# Drosophila melanogaster Glycosyltransferase family 92 protein (Dmel\CG12715)

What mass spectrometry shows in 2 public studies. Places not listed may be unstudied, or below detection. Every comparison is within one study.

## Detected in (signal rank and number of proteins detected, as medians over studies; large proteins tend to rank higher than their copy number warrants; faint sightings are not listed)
- prepupa [#2700 of 6900 (1 study)]
- larva [#2500 of 5100 (2 studies, 1600 to 3300)]

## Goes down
- Drosophila melanogaster prepupae; Lsp2 knockdown vs control: 2-fold (n=6)